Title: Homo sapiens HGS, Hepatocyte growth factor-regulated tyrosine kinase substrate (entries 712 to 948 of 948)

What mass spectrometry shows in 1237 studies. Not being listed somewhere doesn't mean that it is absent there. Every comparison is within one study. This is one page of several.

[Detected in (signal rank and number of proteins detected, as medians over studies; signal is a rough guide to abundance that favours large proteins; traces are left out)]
* occipital artery; rank 2500 of 4200 (1 study)
* OV81.2 cells; rank 3300 of 7200 (1 study)
* hepatocyte spheroids; rank 2400 of 3700 (1 study)
* OE19 cells; rank 2200 of 3200 (1 study)
* hESC-derived organoids; rank 3400 of 7200 (1 study)
* A375R cells; rank 3000 of 5600 (1 study)
* cardiac microtissue; rank 2300 of 3300 (1 study)
* CD4+CCR6+ T cells; rank 2900 of 5000 (1 study)
* cultured adipocytes; rank 3100 of 6000 (1 study)
* intermediate monocytes; rank 2600 of 4100 (1 study)
* CD34+ bone marrow cells; rank 2600 of 4100 (1 study)
* rectal cancer; rank 2700 of 4000 (1 study)
* temporal artery; rank 2800 of 4200 (1 study)
* Burkitt lymphoma tumor; rank 3000 of 4900 (1 study)
* MDA-MB-231-LM2 cells; rank 3200 of 5600 (1 study)
* skeletal muscle; rank 3000 of 4900 (2 studies, 2900 to 3200)
* AMO-1 cells; rank 3200 of 5300 (1 study)
* OV231 cells; rank 3900 of 7200 (1 study)
* 2-cell embryo; rank 3600 of 6100 (1 study)
* PEO1 cells; rank 3900 of 6300 (1 study)

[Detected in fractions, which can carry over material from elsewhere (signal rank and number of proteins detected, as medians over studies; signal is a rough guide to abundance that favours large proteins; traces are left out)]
* ARPE-19 cells, extracellular vesicles; rank 16 of 1700 (1 study)
* K562 cells, lysosomal insoluble fraction; rank 110 of 3600 (1 study)
* K562 cells, lysosomes; rank 180 of 3700 (1 study)
* HEK293T cells, extracellular vesicles; rank 190 of 3400 (2 studies, 170 to 220)
* PC-3 cells, extracellular vesicles; rank 110 of 670 (1 study)
* HEK293T cells, gel filtration complex fractions; rank 260 of 1500 (1 study)
* MCF10A cells, extracellular vesicles; rank 220 of 1000 (1 study)
* Man-13 embryonic stem cells, culture medium; rank 360 of 2300 (1 study)
* retina, lysis buffer extract; rank 500 of 4400 (1 study)
* fibroblasts, cytosol; rank 600 of 6100 (1 study)
* HIPEC cells, extracellular vesicles; rank 370 of 2200 (1 study)
* fibroblasts, organelles (Homo sapiens with Murine respirovirus); rank 680 of 6700 (1 study)
* fibroblasts, cytosol (Homo sapiens with Murine respirovirus); rank 650 of 5900 (1 study)
* HCT116 cells, extracellular vesicles; rank 390 of 1800 (1 study)
* fibroblasts, organelles; rank 770 of 6700 (1 study)
* HIPEC cells, extracellular vesicles (Homo sapiens with Human betaherpesvirus 5); rank 450 of 2300 (1 study)
* MDA-MB-231 cells, extracellular vesicles; rank 410 of 1600 (2 studies, 290 to 530)
* RPE1 cells, DNA-protein cross-links; rank 480 of 2200 (1 study)
* MIHA cells, extracellular vesicles; rank 440 of 1800 (1 study)
* Caco-2 cells, extracellular vesicles; rank 440 of 1700 (1 study)
* K562 cells, NP-40-soluble fraction; rank 780 of 5400 (1 study)
* HBEC34-KT cells, culture medium; rank 760 of 5000 (1 study)
* cerebral cortex, synaptoneurosomes; rank 850 of 5400 (1 study)
* seminal plasma, extracellular vesicles; rank 550 of 2200 (1 study)
* spinal cord, synaptoneurosomes; rank 860 of 5500 (1 study)
* retina, RIPA buffer extract; rank 810 of 4600 (1 study)
* PANC-1 cells, culture medium; rank 660 of 2800 (1 study)
* MDA-MB-231 cells, cytosol; rank 830 of 4200 (1 study)
* HEK293T cells, lysosomes; rank 670 of 2700 (1 study)
* amniotic fluid, extracellular vesicles; rank 820 of 4100 (2 studies, 770 to 880)
* engineered vascular tissue, soluble extract; rank 1200 of 8100 (1 study)
* IMR-90 cells, insoluble fraction; rank 1200 of 7300 (1 study)
* HNSCC cell lines, culture medium; rank 800 of 3000 (1 study)
* HEK293F cells, cytoplasm; rank 1100 of 5700 (1 study)
* IMR-90 cells, soluble fraction; rank 1300 of 7100 (1 study)
* metastatic melanoma tissue, extracellular vesicles; rank 1200 of 6000 (1 study)
* fibroblasts, mitochondria-enriched membranes; rank 840 of 3100 (1 study)
* HEK293 cells, soluble fraction; rank 1000 of 4200 (1 study)
* MDA-MB-231 cells, culture medium; rank 860 of 3000 (1 study)
* lung cancer cell lines, culture medium; rank 1000 of 4100 (1 study)
* LAPC-4 cells, extracellular vesicles; rank 1200 of 5600 (1 study)
* vascular smooth muscle cells, extracellular vesicles; rank 1000 of 3900 (1 study)
* A549 cells, late endosomes (Homo sapiens with Influenza A virus); rank 1400 of 7200 (1 study)
* HEK293F cells, nucleus; rank 1200 of 5100 (1 study)
* MDA-MB-231 cells, membranes; rank 1100 of 4300 (1 study)
* Huh7 cells, cytoplasm; rank 1300 of 5700 (1 study)
* cancer-associated fibroblasts, culture medium; rank 1100 of 4100 (1 study)
* NLF cells, plasma membrane; rank 1200 of 4300 (1 study)
* iPSC-derived astrocytes, extracellular vesicles; rank 1100 of 3600 (1 study)
* A549 cells, early endosomes (Homo sapiens with Influenza A virus); rank 1500 of 7400 (1 study)
* colorectal cancer cell lines, culture medium; rank 1200 of 4100 (1 study)
* NGP cells, plasma membrane; rank 1400 of 5500 (1 study)
* engineered vascular tissue, ECM-enriched extract (guanidine); rank 1700 of 7800 (1 study)
* LS1034 cells, culture medium; rank 1500 of 5700 (1 study)
* fibroblasts, nucleus; rank 1800 of 6600 (1 study)
* fibroblasts, nucleus (Homo sapiens with Murine respirovirus); rank 1800 of 6600 (1 study)
* foreskin fibroblasts, cytoplasm; rank 1700 of 5900 (1 study)
* cerebral cortex, microvessels; rank 1800 of 6100 (1 study)
* angular gyrus, sarkosyl-insoluble fraction; rank 2000 of 7500 (1 study)

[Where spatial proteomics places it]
* cytoplasm; MRC-5 cells, fibroblasts
* plasma membrane (UniProt gives cytoplasm and early endosome membrane); MRC-5 cells, fibroblasts, U2OS cells, THP-1 cells, A549 cells

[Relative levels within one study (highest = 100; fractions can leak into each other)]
* hepatic stellate cells 100, liver sinusoidal endothelial cells 98, hepatocytes 28, Kupffer cells 26
* foreskin fibroblasts 100, embryoid bodies 48, induced pluripotent stem cells 38
* foreskin fibroblasts 100, embryoid bodies 59, embryonic stem cells 51
* foreskin fibroblasts 100, embryoid bodies 57, embryonic stem cells 52
* SET-2 cells 100, UT-7 cells 97, HEL92.1.7 cells 95, THP-1 cells 80, down to HL-60 cells 26
* COR-L24 cells 100, TT cells 74, SU.86.86 cells 42, KYSE-270 cells 36
* foreskin fibroblasts 100, 2102Ep cells 53, embryonic stem cells 39
* fractions of trophectoderm stem cells: extracellular vesicles 100, whole 65, nanovesicles 31
* RPE1 cells 100, U2OS cells 85, HCT116 cells 79, HEK293T cells 50
* SNU-387 cells 100, HLE cells 75, HLF cells 57, HepG2 cells 51, down to SNU-182 cells 39
* Panc 10.05 cells 100, HPAC cells 95, AsPC-1 cells 92, SW1990 cells 88, down to PANC-1 cells 51
* SNU-387 cells 100, HLE cells 75, HLF cells 57, HepG2 cells 52, down to SNU-182 cells 39
* SK-OV-3 cells 100, ES-2 cells 87, JHOC-5 cells 79, CaOV3 cells 76, down to A2780 cells 37
* fractions of neural stem cells: cytosol 100, whole 83, nucleus 34
* MDA-MB-231 cells 100, BT-549 cells 57, MCF10A cells 31
* fractions of MDA-MB-231 cells: small extracellular vesicles 100, blebbisomes 59, large extracellular vesicles 38, motile vesicles 35

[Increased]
* human A1847 ovarian cancer cells | dBET6-resistant vs parental | 1.8x (n=4)
* large extracellular vesicles isolated from blood plasma of healthy adults | 7 days storage vs immediate processing, citrate tube | quantified only in Citrate 7 d (n=3)
* human BT-549 breast cancer cells vs human MCF-10A breast epithelial cells | BT-549 triple-negative breast cancer cells vs non-tumorigenic MCF-10A cells | 1.9x (n=9)
* human cerebral organoids derived from stem cells | day 43 vs day 0 of differentiation | 1.5x (n=4)
* human cerebral organoids derived from stem cells | day 70 vs day 0 of differentiation | 2x (n=4)
* human cerebral organoids derived from stem cells | day 120 vs day 0 of differentiation | 2x (n=4)
* 10-week cortical organoids differentiated from human induced pluripotent stem cells vs human induced pluripotent stem cells (UCLiOO017-A-1 line) | cortical organoids (IDMA medium) vs undifferentiated iPSCs | 2.2x (n=3)
* human neural stem cells differentiated in culture for 14 days vs human neural stem cells in culture | 14 days of differentiation (PBS) vs undifferentiated | 1.6x (n=3)
* human neocortex-derived neuroepithelial stem cell cultures | 90 days of differentiation vs undifferentiated stem cells | 1.7x (n=3)
* urea-soluble insoluble fraction of human HEK293 cells transfected with huntingtin exon 1 constructs | Httex1 72Q vs Httex1 16Q | 220x (n=3)
* 3D spheroids of primary human hepatocytes | serum-free substitute vs fetal bovine serum at seeding, 1 week culture | 1.5x (n=4)
* human HT-29 colorectal adenocarcinoma cells | 25 µM mitragynine (24 h) vs DMSO vehicle | 3x (n=5)
* human HT-29 colorectal adenocarcinoma cells | 50 µM mitragynine (24 h) vs DMSO vehicle | 2.9x (n=5)
* human imBMEP-A immortalized bone marrow erythroid progenitor cells | day 7 vs day 0 of differentiation | 1.9x (n=8)
* human hiPSC-derived Ngn2-induced neurons vs human hiPSCs | Ngn2-induced neurons (18 days) vs hiPSCs | 2.3x (n=2)
* human iPSC-derived NGN2-induced glutamatergic neurons | differentiation time point 10 vs time point 1 | 2.3x (n=2)
* H9 human embryonic stem cells differentiating into induced neurons by NGN2 induction | day 4 vs day 0 of neuronal differentiation | 1.5x (n=2)
* H9 human embryonic stem cells differentiating into induced neurons by NGN2 induction | day 6 vs day 0 of neuronal differentiation | 1.7x (n=2)
* H9 human embryonic stem cells differentiating into induced neurons by NGN2 induction | day 8 vs day 0 of neuronal differentiation | 2.1x (n=2)
* H9 human embryonic stem cells differentiating into induced neurons by NGN2 induction | day 10 vs day 0 of neuronal differentiation | 2.3x (n=2)
* H9 human embryonic stem cells differentiating into induced neurons by NGN2 induction | day 12 vs day 0 of neuronal differentiation | 2.5x (n=2)
* human iPSC-derived NGN2-induced glial-free excitatory neurons (igNeurons) differentiated from iPSCs | 9 days of differentiation vs undifferentiated iPSCs | 2.7x (n=3)
* human iPSC-derived NGN2-induced glial-free excitatory neurons (igNeurons) differentiated from iPSCs | day 40 neurons vs undifferentiated iPSCs | 2.8x (n=3)
* human iPSC-derived cells carrying doxycycline-inducible NGN2, cultured feeder-free | day 7 of neuronal induction vs undifferentiated iPSCs | 1.6x (n=3)
* human iPSC-derived endothelial cells vs human induced pluripotent stem cells | iPSC-derived endothelial cells (day 21) vs undifferentiated iPSCs | 2.3x (n=3)
* human induced pluripotent stem cells differentiated into keratinocytes in culture | day 17 of differentiation vs day 0 | 1.6x (n=5)
* human KOLF2.1J iPSCs differentiated into neurons in culture | day 7 of neuronal differentiation vs undifferentiated iPSCs | 2x (n=5)
* human KOLF2.1J iPSCs differentiated into neurons in culture | day 10 of neuronal differentiation vs undifferentiated iPSCs | 2.5x (n=5)
* human KOLF2.1J iPSCs differentiated into neurons in culture | day 14 of neuronal differentiation vs undifferentiated iPSCs | 2.6x (n=5)
* human KOLF2.1J iPSCs differentiated into neurons in culture | day 21 of neuronal differentiation vs undifferentiated iPSCs | 2.4x (n=5)
* human KOLF2.1J iPSCs differentiated into neurons in culture | day 28 of neuronal differentiation vs undifferentiated iPSCs | 2.2x (n=5)
* human NGN3-inducible iPSC-derived neurons (NGN3m line) differentiated in culture | day 3 vs day 0 of doxycycline-induced NGN3 differentiation | 1.7x (n=3)
* human NGN3-inducible iPSC-derived neurons (NGN3m line) differentiated in culture | day 5 vs day 0 of doxycycline-induced NGN3 differentiation | 1.8x (n=3)
* liver tissue from patients with hepatocellular carcinoma | hepatocellular carcinoma tumor vs adjacent non-tumor tissue | 1.5x (n=124)
* RIPA-soluble protein fraction of human liver tissue | severe alcohol-related hepatitis vs healthy liver | 1.6x (n=11)
* RIPA-soluble protein fraction of human liver tissue | alcohol-related cirrhosis vs healthy liver | 1.8x (n=11)
* human LUHMES cells differentiated towards neurons in culture | day 15 of differentiation vs day 0, wild type | 2.3x (n=3)
* membrane proteins from human lung adenocarcinoma cell lines | CL1-5 cell line vs CL1-0 cell line | 4.5x (n=3)
* human MCF10A cells | TGF-β1 (10 days) vs untreated | 1.6x (n=2)
* human MDA-MB-231 breast cancer cells vs human MCF-10A breast epithelial cells | MDA-MB-231 triple-negative breast cancer cells vs non-tumorigenic MCF-10A cells | 3.3x (n=9)
* human MDA-MB-435 cells | CPYPP (10 µM, 24 h) vs untreated | 2.8x (n=2)
* human MO3.13 oligodendroglial cell line | PMA vs untreated | 1.7x (n=3)
* human RD embryonal rhabdomyosarcoma cells | STAU1 knockdown vs control | 1.6x (n=3)
* human ReNcell neural stem cells differentiated into neurons | day 8 vs day 0 of neuronal induction, 2D culture | 1.3x (n=2)
* human ReNcell neural stem cells differentiated into neurons | day 18 vs day 0 of neuronal induction, 2D culture | 1.3x (n=2)
* culture supernatant of human THP-1 cells | TNF plus cycloheximide (24 h) vs before treatment | quantified only in 24 h (n=4)
* tissue-engineered human veins | reconditioning with whole blood vs decellularized | 1.4x (n=15)

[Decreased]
* human 22Rv1 prostate cancer cells vs human RWPE-1 benign prostate epithelial cells | 22Rv1 prostate cancer cells vs benign RWPE-1 cells, both in MEM | 2x (n=3)
* human bone marrow reticulocytes vs human circulating reticulocytes isolated from peripheral blood | bone marrow (immature) reticulocytes vs circulating reticulocytes | 1.5x (n=4)
* human BxPC-3 pancreatic ductal adenocarcinoma cells | RS-35d (20 µM, 24 h) vs DMSO vehicle | 1.8x (n=3)
* primary chronic lymphocytic leukemia B cells from peripheral blood of patients, cultured ex vivo | 96 h after BCR stimulation vs before stimulation | 1.6x (n=6)
* frontal cortex tissue homogenates from human donors | cerebral amyloid angiopathy vs non-demented controls (Braak 0-3) | 1.8x (n=5)
* human HT-1080 fibrosarcoma cells | RSL3 vs vehicle (DMSO) | 1.6x (n=3)
* human induced pluripotent stem cells 201B7 vs human dermal fibroblasts HDF1388 in culture | iPSC 201B7 vs parental dermal fibroblasts | 2.7x (n=3)
* infrarenal abdominal aorta tissue from human adults | aneurysm tissue without thrombus vs control aorta | 2.1x (n=5)
* human K029A melanoma cells | chronic BRAF-inhibitor resistant vs parental, both DMSO-treated | 1.4x (n=3)
* human LNCaP prostate cancer cells vs human RWPE-1 benign prostate epithelial cells | LNCaP prostate cancer cells vs benign RWPE-1 cells, both in MEM | 1.6x (n=3)
* human MCF-7 breast cancer cells FACS-sorted from 3D spheroids | co-culture with neural progenitor cells vs spheroids alone | 1.6x (n=4)
* PMA-differentiated human THP-1 macrophages | MVA infection (12 h) vs mock-infected (12 h) | 1.4x (n=2)
* PMA-differentiated human THP-1 macrophages | MVA infection with cytosine arabinoside (12 h) vs mock-infected (12 h) | 1.3x (n=2)

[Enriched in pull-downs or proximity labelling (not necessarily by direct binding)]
* streptavidin pull-downs of biotinylated proteins from human cells expressing APEX constructs | APEX-KCNK3 pull-down vs YFP or empty-vector control | quantified only in APEX-KCNK3 (n=3)
* lysosome immunoprecipitates (LysoIP, HA-tagged) from patient-derived glioblastoma stem-like cells vs FLAG-tag control immunoprecipitates from patient-derived glioblastoma stem-like cells | HA lysosome IP vs FLAG control IP, both DMSO-treated | 2.7x (n=4)
* lysosome immunoprecipitates (LysoIP, HA-tagged) from patient-derived glioblastoma stem-like cells vs FLAG-tag control immunoprecipitates from patient-derived glioblastoma stem-like cells | HA lysosome IP vs FLAG control IP, both mepazine-treated | 4.1x (n=4)
* BirA*-FLAG bait BioID streptavidin pull-downs from human Flp-In T-REx 293 cells | Kir2.1 wild-type BioID vs transmembrane control BioID | 3.7x (n=3)
* BirA*-FLAG bait BioID streptavidin pull-downs from human Flp-In T-REx 293 cells | Kir2.1 Δ314-315 mutant BioID vs transmembrane control BioID | 11x (n=3)
* streptavidin pull-downs of biotinylated proteins from human HEK293 cells | APEX2-CFTR WT pull-down vs non-transfected cells | quantified only in APEX2-CFTR WT (n=3)
* streptavidin pull-downs of biotinylated proteins from human HEK293 DPP9 knockout Flp-In T-REx cells | HA-miniTurboID-DPP9 S730A pull-down vs cells without bait, both with thapsigargin | quantified only in mTB-DPP9 S730A bait (n=2)
* streptavidin pull-downs of biotinylated proteins from human Flp-In T-REx 293 cells expressing TurboID fusions | TurboID-TMEM192 vs cytosolic TurboID-NES, both after starvation and replenishment | 40x (n=3)
* antibody-guided proximity-labeling pull-downs from human HEK293T cells | anti-TOMM20 antibody vs control IgG | 13x (n=3)
* Virotrap anti-FLAG pull-downs of particles from human HEK293T cells | full-length NTR protein bait vs eDHFR control bait | 6.2x (n=3)
* Virotrap anti-FLAG pull-downs of particles from human HEK293T cells | NTR proteoform bait vs eDHFR control bait | 5.8x (n=3)
* human 293T cells expressing APEX2 alone or APEX2-tagged ER exit site components | APEX2-SEC12 vs APEX2 alone, in parental cells | 4.7x (n=4)
* human 293T cells expressing APEX2 alone or APEX2-tagged ER exit site components | APEX2-SEC13 vs APEX2 alone, in parental cells | 4.7x (n=4)
* human 293T cells expressing APEX2 alone or APEX2-tagged ER exit site components | APEX2-SEC23B vs APEX2 alone, in parental cells | 6.4x (n=4)
* human 293T cells expressing APEX2 alone or APEX2-tagged ER exit site components | APEX2-SEC24A vs APEX2 alone, in parental cells | 2.9x (n=4); this study has 10 more such comparisons
* streptavidin pull-downs from human HEK293T (Flp-In T-REx 293) cells with tetracycline-induced expression of the biotin ligase BirA*, grown with biotin | PSMC2-BirA* pull-down vs BirA* alone | 4x (n=4)
* streptavidin pull-downs of biotinylated proteins from human HEK293T cells | APEX2-HspB2 with equimolar HspB3 vs APEX2-NLS control | 2.8x (n=2)
* BioID streptavidin pull-downs from human HEK293T cells | TRMT112-BirA* pull-down vs BirA* alone | 5.7x (n=5)
* BioID streptavidin pull-downs from human HEK293T cells | TRMT112-BirA* pull-down vs eGFP-BirA* | 2.6x (n=5)
* streptavidin pull-downs of APEX2-biotinylated proteins from human HEK293T cells | endosome APEX2 (2xFYVE) vs cytosolic APEX2 (NES) | 3.8x (n=3)
* streptavidin pull-downs of APEX2-biotinylated proteins from human HEK293T cells | late endosome/lysosome APEX2 (LAMTOR1) vs cytosolic APEX2 (NES) | 2.6x (n=3)
* APEX proximity-labelling pull-downs from human HEK293T cells | APEX-p62 pull-down vs APEX alone | 2.1x (n=5)
* anti-p53 (DO1) RIME pull-downs from nuclei of human HepG2 cells | p53 pull-down vs IgG control, in starvation medium | quantified only in p53 starvation (n=3)
* streptavidin pull-downs of biotinylated proteins from human Jurkat T cells | Kv1.3-TurboID fusion pull-down vs non-TurboID control pull-down | quantified only in Kv1.3-TurboID (n=3)
* BAR pull-downs from human MCF7 cells | ERα BAR vs no-primary-antibody control | 6.1x (n=3)
* RIME pull-downs from human MCF7 cells | anti-ER pull-down vs rabbit IgG, both DMSO-treated | 16x (n=4)
* RIME pull-downs from human MCF7 cells | anti-ER pull-down vs rabbit IgG, both Nutlin-treated | 12x (n=4)
* streptavidin pull-downs of biotinylated proteins from human MRC-5/hTERT lung fibroblasts expressing TurboID fusions | IFNAR1-TurboID vs Lyn11-GFP-TurboID, no IFN-α2 | 31x (n=2)
* streptavidin pull-downs from human NB4 promyelocytic leukemia cells differentiated with ATRA for 7 days | BirA-KINDLIN3 vs wild type, both with biotin | quantified only in BirA-KINDLIN3 + biotin (n=3)
* streptavidin pull-downs from human SH-SY5Y cells stably expressing myc-APEX2-CCNF | APEX2-CCNF biotinylation with biotin-phenol vs without biotin-phenol | quantified only in with biotin-phenol (n=3)
* anti-GFP pull-downs from human U2OS cells | GFP-FAM134B pull-down vs GFP alone | quantified only in FAM134B DMSO (n=3)

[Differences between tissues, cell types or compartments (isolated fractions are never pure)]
* Homo sapiens | embryonal carcinoma cells vs foreskin fibroblasts | 1.8x lower (n=3)
* Homo sapiens CD4+ T cells | nucleus vs cytosol, resting cells | 3.4x lower (n=3)
* Homo sapiens CD4+ T cells | membrane/organelle fraction vs cytosol, resting cells | 3x lower (n=3)
* cortical brain tissue of healthy adult humans | isolated cerebral vessels vs bulk cortical tissue | 7.3x lower (n=4)
* conditioned medium of human DiFi colorectal cancer cells grown in a 3D hollow-fiber bioreactor | heavy EVs vs small EVs | quantified only in Small EVs (n=4)
* conditioned medium of human DiFi colorectal cancer cells grown in a 3D hollow-fiber bioreactor | non-vesicular fraction vs small EVs | quantified only in Small EVs (n=4)
* Homo sapiens | embryonic stem cells vs foreskin fibroblasts | 2.4x lower (n=3)
* Homo sapiens | fibroblasts vs iPSCs | 2.7x higher (n=3)
* Homo sapiens | foreskin fibroblasts vs H9 embryonic stem cells | 1.9x higher (n=3)
* Homo sapiens | foreskin fibroblasts vs HS980 embryonic stem cells | 1.9x higher (n=3)
* human HEK293T cells expressing cleavable epitope-tagged REEP5 | microsomes vs cell lysate | 1.4x lower (n=3)
* Homo sapiens | hepatic stellate cells vs hepatocytes | 3.8x higher (n=3)
* Homo sapiens | HT-29 cells vs iPSCs | 1.5x higher (n=3)
* Homo sapiens | KURAMOCHI vs CAOV3 cells | 1.6x lower (n=6)
* Homo sapiens | liver sinusoidal endothelial cells vs hepatocytes | 3.5x higher (n=3)
* extracellular vesicles from human MDA-MB-231 breast cancer cells | MoVes vs small EVs | 2.8x lower (n=3)
* serum-free conditioned medium of human MRC5 lung fibroblasts | extracellular vesicle fraction vs soluble factor fraction | 3.8x higher (n=5)
* human neural stem cells | nucleus vs whole cell input | 2.2x lower (n=4)
* human neural stem cells | nucleus vs cytosol | 2.9x lower (n=4)
* Homo sapiens | hSYN1::dTomato+ neurons vs SOX2::EGFP+ progenitors at day 40 | 1.3x higher (n=3)
* Homo sapiens | RKO cells vs iPSCs | 1.4x higher (n=3)
* Homo sapiens | SCC-25 cells vs HSC-6 cells | 4x higher (n=3)
* Homo sapiens | skull vs pelvis | 1.8x higher (n=15)

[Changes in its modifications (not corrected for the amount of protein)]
* S240 phosphorylation (O14964): human HaCaT cells | 10% serum (10 min) vs untreated | 2.2x higher (n=4)
* S246 phosphorylation (O14964): human MIA PaCa-2 cells | 10% serum (10 min) vs untreated | 29x lower (n=4)
* Y132 tyrosine phosphorylation (O14964): human HBL1 B-cell lymphoma cells | CSK inhibitor (15 min) vs DMSO | 2.8x higher (n=3)
* Y132 tyrosine phosphorylation (O14964): human HBL1 B-cell lymphoma cells | CSK inhibitor (120 min) vs DMSO | 4.5x higher (n=3)
* Y132 phosphotyrosine (O14964): orthotopic xenograft tumours of human HPAF-II pancreatic cancer cells in NSG mice | ETC-159 (56 h) vs vehicle | 2.1x lower (n=5)
* Y216 tyrosine phosphorylation (O14964): human DOHH2 B-cell lymphoma cells | CSK inhibitor (120 min) vs DMSO | 3x higher (n=3)
* Y216 tyrosine phosphorylation (O14964): human HBL1 B-cell lymphoma cells | CSK inhibitor (120 min) vs DMSO | 2.2x higher (n=3)
* Y216 phosphorylation (O14964): human pancreatic tissue | pancreatic tumor vs non-tumor tissue | 2.1x lower (n=15)
* Y216 tyrosine phosphorylation (O14964): human TMD8 B-cell lymphoma cells expressing analog-sensitive CSK-T266G | 3-IB-PP1 (120 min) vs DMSO | 3.4x higher (n=2)
* Y216 tyrosine phosphorylation (O14964): human TMD8 B-cell lymphoma cells | CSK inhibitor (120 min) vs DMSO | 3.7x higher (n=3)
* Y237 phosphorylation (O14964): human cardiac myocytes (HCM) in culture | 10% serum (10 min) vs untreated | 5.3x higher (n=4)
* Y286 phosphorylation (O14964): human BL-2 Burkitt lymphoma cells | 30 min anti-IgM stimulation vs unstimulated, both with DMSO solvent | 2.8x higher (n=2)
* Y286 phosphotyrosine (O14964): washed blood platelets from healthy adult volunteers | CRP-XL (10 µg/ml, 5 min) vs resting | 5.2x higher (n=5)
* Y286 tyrosine phosphorylation (O14964): human TMD8 B-cell lymphoma cells expressing analog-sensitive CSK-T266G | 3-IB-PP1 (15 min) vs DMSO | 22x higher (n=2)
* Y286 tyrosine phosphorylation (O14964): human TMD8 B-cell lymphoma cells expressing analog-sensitive CSK-T266G | 3-IB-PP1 (120 min) vs DMSO | 3.1x higher (n=2)
* Y289 phosphorylation (O14964): human BL-2 Burkitt lymphoma cells | 30 min anti-IgM stimulation vs unstimulated, both with DMSO solvent | 5.6x higher (n=2)
* Y289 phosphotyrosine (O14964): washed blood platelets from healthy adult volunteers | CRP-XL (10 µg/ml, 5 min) vs resting | 5.5x higher (n=5)
* Y289 phosphorylation (O14964): human OVCAR-8 ovarian cancer cells | brigatinib (2.5 µM, 1 h) vs untreated | 2x lower (n=3)
* Y289 phosphorylation (O14964): human OVCAR-8 ovarian cancer cells | brigatinib (2.5 µM, 24 h) vs untreated | 2x lower (n=3)
* Y289 tyrosine phosphorylation (O14964): human TMD8 B-cell lymphoma cells | CSK inhibitor (15 min) vs DMSO | 2x higher (n=3)
* Y308 tyrosine phosphorylation (O14964): human HBL1 B-cell lymphoma cells | CSK inhibitor (15 min) vs DMSO | 5.5x higher (n=3)
* Y308 tyrosine phosphorylation (O14964): human HBL1 B-cell lymphoma cells | CSK inhibitor (120 min) vs DMSO | 3.5x higher (n=3)
* Y334 tyrosine phosphorylation (O14964): human HBL1 B-cell lymphoma cells | CSK inhibitor (15 min) vs DMSO | 6.8x higher (n=3)
* Y334 tyrosine phosphorylation (O14964): human HBL1 B-cell lymphoma cells | CSK inhibitor (120 min) vs DMSO | 1.8x higher (n=3)
* Y334 tyrosine phosphorylation (O14964): human TMD8 B-cell lymphoma cells expressing analog-sensitive CSK-T266G | 3-IB-PP1 (15 min) vs DMSO | 12x higher (n=2)
* Y334 tyrosine phosphorylation (O14964): human TMD8 B-cell lymphoma cells expressing analog-sensitive CSK-T266G | 3-IB-PP1 (120 min) vs DMSO | 2.1x higher (n=2)